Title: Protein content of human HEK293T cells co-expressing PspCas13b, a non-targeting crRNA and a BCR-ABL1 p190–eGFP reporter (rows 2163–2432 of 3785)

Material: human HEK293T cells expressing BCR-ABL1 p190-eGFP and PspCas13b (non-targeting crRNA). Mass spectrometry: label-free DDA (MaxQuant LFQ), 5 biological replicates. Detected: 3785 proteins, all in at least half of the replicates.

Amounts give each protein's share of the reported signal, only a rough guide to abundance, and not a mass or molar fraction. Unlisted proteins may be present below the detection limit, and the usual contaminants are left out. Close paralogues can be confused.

2163. Protein NDRG3 (NDRG3); 49 ppm
2164. Multiple inositol polyphosphate phosphatase 1 (MINPP1); 49 ppm
2165. Integrin beta-1 (ITGB1); 49 ppm
2166. Striatin-3 (STRN3); 49 ppm
2167. Sorting nexin-9 (SNX9); 49 ppm
2168. DNA repair protein RAD50 (RAD50); 49 ppm
2169. Protein LSM14 homolog B (LSM14B); 49 ppm
2170. Ras-related protein Rap-2c (RAP2C); 49 ppm
2171. Ribulose-phosphate 3-epimerase (RPE/RPEL1); 49 ppm
2172. Vacuolar protein-sorting-associated protein 25 (VPS25); 49 ppm
2173. Armadillo repeat-containing protein 6 (ARMC6); 49 ppm
2174. Aspartyl/asparaginyl beta-hydroxylase (ASPH); 49 ppm
2175. Queuine tRNA-ribosyltransferase accessory subunit 2 (QTRT2); 49 ppm
2176. UDP-N-acetylhexosamine pyrophosphorylase (UAP1); 48 ppm
2177. HLA class I histocompatibility antigen, C alpha chain (HLA-C); 48 ppm
2178. Peptidyl-prolyl cis-trans isomerase-like 3 (PPIL3); 48 ppm
2179. Large ribosomal subunit protein uL13m (MRPL13); 48 ppm
2180. Transcriptional regulator QRICH1 (QRICH1); 48 ppm
2181. Serine/threonine-protein phosphatase 6 regulatory subunit 3 (PPP6R3); 48 ppm
2182. E3 ubiquitin-protein ligase RNF138 (RNF138); 48 ppm
2183. Large ribosomal subunit protein mL65 (MRPS30); 48 ppm
2184. Telomeric repeat-binding factor 2-interacting protein 1 (TERF2IP); 48 ppm
2185. Dipeptidyl peptidase 3 (DPP3); 48 ppm
2186. Menin (MEN1); 48 ppm
2187. Deubiquitinase OTUD6B (OTUD6B); 48 ppm
2188. Protein virilizer homolog (VIRMA); 48 ppm
2189. Dipeptidyl peptidase 9 (DPP9); 48 ppm
2190. Ubiquitin-protein ligase E3C (UBE3C); 48 ppm
2191. Transmembrane emp24 domain-containing protein 1 (TMED1); 48 ppm
2192. RNA-binding protein 34 (RBM34); 48 ppm
2193. GA-binding protein alpha chain (GABPA); 48 ppm
2194. Ras-related protein Rab-35 (RAB35); 48 ppm
2195. Transmembrane 9 superfamily member 4 (TM9SF4); 48 ppm
2196. Lysosomal acid glucosylceramidase (GBA1); 48 ppm
2197. Arsenite methyltransferase (AS3MT); 48 ppm
2198. Pseudouridylate synthase 1 homolog (PUS1); 48 ppm
2199. Protein O-GlcNAcase (OGA); 48 ppm
2200. U3 small nucleolar ribonucleoprotein protein IMP3 (IMP3); 48 ppm
2201. PIH1 domain-containing protein 1 (PIH1D1); 48 ppm
2202. DNA replication complex GINS protein PSF2 (GINS2); 47 ppm
2203. Transmembrane protein 70, mitochondrial (TMEM70); 47 ppm
2204. MICOS complex subunit MIC26 (APOO); 47 ppm
2205. Quinone oxidoreductase (CRYZ); 47 ppm
2206. 60S ribosomal export protein NMD3 (NMD3); 47 ppm
2207. POU domain, class 2, transcription factor 1 (POU2F1); 47 ppm
2208. E3 ubiquitin-protein ligase UHRF1 (UHRF1); 47 ppm
2209. WD repeat-containing protein 46 (WDR46); 47 ppm
2210. Negative elongation factor B (NELFB); 47 ppm
2211. Cysteine and glycine-rich protein 2 (CSRP2); 47 ppm
2212. Exosome complex component RRP43 (EXOSC8); 47 ppm
2213. HIG1 domain family member 1A, mitochondrial (HIGD1A/HIGD1C); 47 ppm
2214. Oxaloacetate tautomerase FAHD2A, mitochondrial (FAHD2A/FAHD2B); 47 ppm
2215. Calcium/calmodulin-dependent protein kinase type II subunit gamma (CAMK2G); 47 ppm
2216. Kynurenine--oxoglutarate transaminase 3 (KYAT3); 47 ppm
2217. Sedoheptulokinase (SHPK); 47 ppm
2218. GTPase NRas (NRAS/HRAS); 47 ppm
2219. Very long-chain specific acyl-CoA dehydrogenase, mitochondrial (ACADVL); 47 ppm
2220. Transforming acidic coiled-coil-containing protein 3 (TACC3); 47 ppm
2221. Muscleblind-like protein 1 (MBNL1); 47 ppm
2222. N-acylneuraminate cytidylyltransferase (CMAS); 47 ppm
2223. DNA-directed RNA polymerases I, II, and III subunit RPABC5 (POLR2L); 47 ppm
2224. Mitochondrial inner membrane protein OXA1L (OXA1L); 47 ppm
2225. Replication factor C subunit 1 (RFC1); 47 ppm
2226. Cation-independent mannose-6-phosphate receptor (IGF2R); 47 ppm
2227. Serine/threonine-protein kinase N2 (PKN2); 47 ppm
2228. Polynucleotide 5'-hydroxyl-kinase NOL9 (NOL9); 47 ppm
2229. Pre-mRNA-splicing regulator WTAP (WTAP); 47 ppm
2230. Rab3 GTPase-activating protein catalytic subunit (RAB3GAP1); 47 ppm
2231. Transducin-like enhancer protein 3 (TLE3); 47 ppm
2232. DNA polymerase alpha catalytic subunit (POLA1); 47 ppm
2233. Coiled-coil domain-containing protein 86 (CCDC86); 47 ppm
2234. Nuclear receptor-binding protein (NRBP1); 46 ppm
2235. General transcription factor 3C polypeptide 1 (GTF3C1); 46 ppm
2236. NADH dehydrogenase [ubiquinone] 1 alpha subcomplex assembly factor 3 (NDUFAF3); 46 ppm
2237. U4/U6 small nuclear ribonucleoprotein Prp3 (PRPF3); 46 ppm
2238. SWI/SNF-related matrix-associated actin-dependent regulator of chromatin subfamily D member 1 (SMARCD1); 46 ppm
2239. UDP-glucose 6-dehydrogenase (UGDH); 46 ppm
2240. Large ribosomal subunit protein bL19m (MRPL19); 46 ppm
2241. Zinc finger C3HC-type protein 1 (ZC3HC1); 46 ppm
2242. Ubiquitin-conjugating enzyme E2 Q1 (UBE2Q1); 46 ppm
2243. Cdc42-interacting protein 4 (TRIP10); 46 ppm
2244. Calpastatin (CAST); 46 ppm
2245. Cyclin-dependent kinase 11B (CDK11B/CDK11A); 46 ppm
2246. Ubiquitin domain-containing protein UBFD1 (UBFD1); 46 ppm
2247. COMM domain-containing protein 9 (COMMD9); 46 ppm
2248. Queuosine 5'-phosphate N-glycosylase/hydrolase (QNG1); 46 ppm
2249. Kinesin-like protein KIF2C (KIF2C); 46 ppm
2250. Dual specificity protein phosphatase 9 (DUSP9); 46 ppm
2251. Dimethyladenosine transferase (DIMT1); 46 ppm
2252. Kanadaptin (SLC4A1AP); 46 ppm
2253. Lipid droplet-regulating VLDL assembly factor AUP1 (AUP1); 46 ppm
2254. Synaptosomal-associated protein 23 (SNAP23); 46 ppm
2255. Parafibromin (CDC73); 46 ppm
2256. Tumor susceptibility gene 101 protein (TSG101); 46 ppm
2257. Zinc finger protein ZPR1 (ZPR1); 46 ppm
2258. ATP synthase mitochondrial F1 complex assembly factor 1 (ATPAF1); 46 ppm
2259. Bromodomain adjacent to zinc finger domain protein 1A (BAZ1A); 45 ppm
2260. Leucine-rich repeat flightless-interacting protein 1 (LRRFIP1); 45 ppm
2261. Zinc finger protein 512 (ZNF512); 45 ppm
2262. Beta-hexosaminidase subunit alpha (HEXA); 45 ppm
2263. Mitochondrial inner membrane m-AAA protease component AFG3L2 (AFG3L2); 45 ppm
2264. Twinfilin-1 (TWF1); 45 ppm
2265. Oxaloacetate tautomerase FAHD1, mitochondrial (FAHD1); 45 ppm
2266. Pyridoxal phosphate homeostasis protein (PLPBP); 45 ppm
2267. Serine/threonine-protein kinase Nek9 (NEK9); 45 ppm
2268. Zinc finger CCCH domain-containing protein 18 (ZC3H18); 45 ppm
2269. Golgi to ER traffic protein 4 homolog (GET4); 45 ppm
2270. Prostaglandin E synthase 2 (PTGES2); 45 ppm
2271. OCIA domain-containing protein 1 (OCIAD1); 45 ppm
2272. Splicing regulatory glutamine/lysine-rich protein 1 (SREK1); 45 ppm
2273. Nuclear pore complex protein Nup214 (NUP214); 45 ppm
2274. Ribosome quality control complex subunit NEMF (NEMF); 45 ppm
2275. Serine/threonine-protein kinase Chk2 (CHEK2); 45 ppm
2276. RNA-binding protein 15 (RBM15); 45 ppm
2277. N(6)-adenosine-methyltransferase catalytic subunit METTL3 (METTL3); 45 ppm
2278. Thymocyte nuclear protein 1 (THYN1); 45 ppm
2279. Argininosuccinate synthase (ASS1); 45 ppm
2280. DNA ligase 1 (LIG1); 45 ppm
2281. Retinoblastoma-binding protein 5 (RBBP5); 45 ppm
2282. Dynamin-like GTPase OPA1, mitochondrial (OPA1); 45 ppm
2283. Condensin-2 complex subunit D3 (NCAPD3); 45 ppm
2284. Mitogen-activated protein kinase 14 (MAPK14); 45 ppm
2285. Intron Large complex component GCFC2 (GCFC2); 44 ppm
2286. TGF-beta-activated kinase 1 and MAP3K7-binding protein 1 (TAB1); 44 ppm
2287. Nucleoporin NUP35 (NUP35); 44 ppm
2288. DNA-directed RNA polymerase I subunit RPA34 (POLR1G); 44 ppm
2289. GRB10-interacting GYF protein 2 (GIGYF2); 44 ppm
2290. 5'-nucleotidase domain-containing protein 3 (NT5DC3); 44 ppm
2291. DnaJ homolog subfamily B member 6 (DNAJB6); 44 ppm
2292. CD166 antigen (ALCAM); 44 ppm
2293. Cohesin subunit SA-2 (STAG2); 44 ppm
2294. Nucleolar pre-ribosomal-associated protein 1 (URB1); 44 ppm
2295. Protein HGH1 homolog (HGH1); 44 ppm
2296. Dedicator of cytokinesis protein 7 (DOCK7); 44 ppm
2297. Ubiquitin-conjugating enzyme E2 G1 (UBE2G1); 44 ppm
2298. BRO1 domain-containing protein BROX (BROX); 44 ppm
2299. Bromodomain-containing protein 4 (BRD4); 44 ppm
2300. Spartin (SPART); 44 ppm
2301. Guanine nucleotide-exchange factor SEC12 (PREB); 44 ppm
2302. A-kinase anchor protein 12 (AKAP12); 44 ppm
2303. Plectin (PLEC); 44 ppm
2304. RNA-binding protein Musashi homolog 2 (MSI2); 44 ppm
2305. Procollagen galactosyltransferase 1 (COLGALT1); 44 ppm
2306. V-type proton ATPase subunit H (ATP6V1H); 44 ppm
2307. GDP-mannose 4,6 dehydratase (GMDS); 44 ppm
2308. Rac GTPase-activating protein 1 (RACGAP1); 44 ppm
2309. Gamma-adducin (ADD3); 44 ppm
2310. Eukaryotic translation initiation factor 2D (EIF2D); 44 ppm
2311. Fermitin family homolog 2 (FERMT2); 44 ppm
2312. Protein phosphatase 3 catalytic subunit alpha (PPP3CA); 44 ppm
2313. Glutathione-specific gamma-glutamylcyclotransferase 2 (CHAC2); 43 ppm
2314. Glutathione peroxidase 1 (GPX1); 43 ppm
2315. Pre-mRNA-processing factor 17 (CDC40); 43 ppm
2316. Omega-amidase NIT2 (NIT2); 43 ppm
2317. F-box only protein 22 (FBXO22); 43 ppm
2318. Helicase MOV-10 (MOV10); 43 ppm
2319. ADP-ribosylation factor-like protein 2 (ARL2); 43 ppm
2320. 3-hydroxyisobutyryl-CoA hydrolase, mitochondrial (HIBCH); 43 ppm
2321. Lysine-specific histone demethylase 1A (KDM1A); 43 ppm
2322. Leucine--tRNA ligase, mitochondrial (LARS2); 43 ppm
2323. Mitochondrial adenyl nucleotide antiporter SLC25A24 (SLC25A24); 43 ppm
2324. Vitamin K epoxide reductase complex subunit 1-like protein 1 (VKORC1L1); 43 ppm
2325. Coronin-7 (CORO7); 43 ppm
2326. Glycogen synthase kinase-3 alpha (GSK3A); 43 ppm
2327. Large ribosomal subunit protein uL23m (MRPL23); 43 ppm
2328. Arfaptin-1 (ARFIP1); 43 ppm
2329. Nuclear pore complex protein Nup88 (NUP88); 43 ppm
2330. DnaJ homolog subfamily C member 11 (DNAJC11); 43 ppm
2331. Translation initiation factor eIF2B subunit gamma (EIF2B3); 43 ppm
2332. N-alpha-acetyltransferase 25, NatB auxiliary subunit (NAA25); 43 ppm
2333. Protein flightless-1 homolog (FLII); 42 ppm
2334. NHL repeat-containing protein 2 (NHLRC2); 42 ppm
2335. Tetratricopeptide repeat protein 5 (TTC5); 42 ppm
2336. Progranulin (GRN); 42 ppm
2337. RNA polymerase-associated protein LEO1 (LEO1); 42 ppm
2338. Mitochondrial Rho GTPase 2 (RHOT2); 42 ppm
2339. Ribonuclease T2 (RNASET2); 42 ppm
2340. Zinc finger protein 24 (ZNF24); 42 ppm
2341. Polypeptide N-acetylgalactosaminyltransferase 2 (GALNT2); 42 ppm
2342. Cleavage stimulation factor subunit 3 (CSTF3); 42 ppm
2343. HCLS1-binding protein 3 (HS1BP3); 42 ppm
2344. Zinc finger protein ubi-d4 (DPF2); 42 ppm
2345. Phosphoenolpyruvate carboxykinase [GTP], mitochondrial (PCK2); 42 ppm
2346. E3 ubiquitin-protein ligase BRE1B (RNF40); 42 ppm
2347. U3 small nucleolar RNA-associated protein 6 homolog (UTP6); 42 ppm
2348. Large ribosomal subunit protein uL14m (MRPL14); 42 ppm
2349. Cyclin-K (CCNK); 42 ppm
2350. ATP-dependent RNA helicase DDX54 (DDX54); 42 ppm
2351. Synaptogyrin-2 (SYNGR2); 42 ppm
2352. Ras-related protein Rab-13 (RAB13); 42 ppm
2353. Probable ATP-dependent RNA helicase DHX37 (DHX37); 42 ppm
2354. Large ribosomal subunit protein mL55 (MRPL55); 42 ppm
2355. DNA replication complex GINS protein PSF3 (GINS3); 42 ppm
2356. Beta-1,4-glucuronyltransferase 1 (B4GAT1); 42 ppm
2357. Syntaxin-5 (STX5); 42 ppm
2358. Alpha-adducin (ADD1); 42 ppm
2359. ERI1 exoribonuclease 3 (ERI3); 42 ppm
2360. Serine/threonine-protein phosphatase 4 regulatory subunit 2 (PPP4R2); 42 ppm
2361. Protein regulator of cytokinesis 1 (PRC1); 42 ppm
2362. EH domain-containing protein 4 (EHD4); 41 ppm
2363. Conserved oligomeric Golgi complex subunit 6 (COG6); 41 ppm
2364. Glycogen synthase kinase-3 beta (GSK3B); 41 ppm
2365. Atlastin-2 (ATL2); 41 ppm
2366. Hepatocyte growth factor-regulated tyrosine kinase substrate (HGS); 41 ppm
2367. Small ribosomal subunit protein uS2m (MRPS2); 41 ppm
2368. RUN and FYVE domain-containing protein 1 (RUFY1); 41 ppm
2369. Small ribosomal subunit protein uS15m (MRPS15); 41 ppm
2370. Elongator complex protein 2 (ELP2); 41 ppm
2371. V-type proton ATPase subunit F (ATP6V1F); 41 ppm
2372. Lanosterol synthase (LSS); 41 ppm
2373. Putative peptidyl-tRNA hydrolase PTRHD1 (PTRHD1); 41 ppm
2374. Rab3 GTPase-activating protein non-catalytic subunit (RAB3GAP2); 41 ppm
2375. Ferrochelatase, mitochondrial (FECH); 41 ppm
2376. Guanine nucleotide-binding protein subunit beta-like protein 1 (GNB1L); 41 ppm
2377. Synaptosomal-associated protein 29 (SNAP29); 41 ppm
2378. Cell division cycle protein 23 homolog (CDC23); 41 ppm
2379. Ribonucleases P/MRP protein subunit POP1 (POP1); 41 ppm
2380. Corrinoid adenosyltransferase MMAB (MMAB); 41 ppm
2381. Large ribosomal subunit protein mL48 (MRPL48); 41 ppm
2382. tRNA (guanine(6)-N(2))-methyltransferase THUMP3 (THUMPD3); 41 ppm
2383. Arf-GAP domain and FG repeat-containing protein 1 (AGFG1); 41 ppm
2384. Polypyrimidine tract-binding protein 3 (PTBP3); 41 ppm
2385. Deoxyhypusine synthase (DHPS); 41 ppm
2386. Large ribosomal subunit protein uL24m (MRPL24); 41 ppm
2387. Charged multivesicular body protein 4A (CHMP4A); 41 ppm
2388. DNA-directed RNA polymerase III subunit RPC4 (POLR3D); 41 ppm
2389. Phosphoacetylglucosamine mutase (PGM3); 41 ppm
2390. Cytosolic iron-sulfur assembly component 2B (CIAO2B); 41 ppm
2391. Protein Hikeshi (HIKESHI); 41 ppm
2392. Transcriptional repressor p66-beta (GATAD2B); 41 ppm
2393. DDRGK domain-containing protein 1 (DDRGK1); 41 ppm
2394. IST1 homolog (IST1); 41 ppm
2395. Sphingomyelin phosphodiesterase 4 (SMPD4); 41 ppm
2396. Large ribosomal subunit protein bL9m (MRPL9); 41 ppm
2397. MICOS complex subunit MIC13 (MICOS13); 41 ppm
2398. U3 small nucleolar RNA-associated protein 18 homolog (UTP18); 41 ppm
2399. G patch domain-containing protein 4 (GPATCH4); 40 ppm
2400. Protein Niban 2 (NIBAN2); 40 ppm
2401. FAD synthase (FLAD1); 40 ppm
2402. V-type proton ATPase 116 kDa subunit a 1 (ATP6V0A1); 40 ppm
2403. Alpha-ketoglutarate-dependent dioxygenase FTO (FTO); 40 ppm
2404. Transformation/transcription domain-associated protein (TRRAP); 40 ppm
2405. DNA-directed RNA polymerase III subunit RPC1 (POLR3A); 40 ppm
2406. Zinc finger CCCH domain-containing protein 14 (ZC3H14); 40 ppm
2407. Activating signal cointegrator 1 complex subunit 3 (ASCC3); 40 ppm
2408. UPF0488 protein C8orf33 (C8orf33); 40 ppm
2409. Origin recognition complex subunit 3 (ORC3); 40 ppm
2410. Glutaryl-CoA dehydrogenase, mitochondrial (GCDH); 40 ppm
2411. Leucine-rich repeat-containing protein 41 (LRRC41); 40 ppm
2412. CD2-associated protein (CD2AP); 40 ppm
2413. Guanine nucleotide-binding protein-like 1 (GNL1); 40 ppm
2414. Dachshund homolog 1 (DACH1); 40 ppm
2415. Extended synaptotagmin-2 (ESYT2); 40 ppm
2416. Activating signal cointegrator 1 complex subunit 2 (ASCC2); 40 ppm
2417. Guanylate kinase (GUK1); 40 ppm
2418. Dimethyladenosine transferase 1, mitochondrial (TFB1M); 40 ppm
2419. Serine/threonine-protein kinase PAK 1 (PAK1); 40 ppm
2420. Casein kinase I isoform alpha (CSNK1A1/CSNK1A1L); 40 ppm
2421. Actin-related protein 10 (ACTR10); 40 ppm
2422. Endoplasmic reticulum transmembrane helix translocase (ATP13A1); 40 ppm
2423. FMR1-interacting protein NUFIP2 (NUFIP2); 40 ppm
2424. Xaa-Arg dipeptidase (PM20D2); 40 ppm
2425. Rabankyrin-5 (ANKFY1); 40 ppm
2426. Fas apoptotic inhibitory molecule 1 (FAIM); 40 ppm
2427. Methylthioribulose-1-phosphate dehydratase (APIP); 40 ppm
2428. DNA-directed RNA polymerase II subunit RPB3 (POLR2C); 40 ppm
2429. Protein IWS1 homolog (IWS1); 40 ppm
2430. Putative phospholipase B-like 2 (PLBD2); 40 ppm
2431. SWI/SNF complex subunit SMARCC2 (SMARCC2); 40 ppm
2432. DNA replication complex GINS protein PSF1 (GINS1); 40 ppm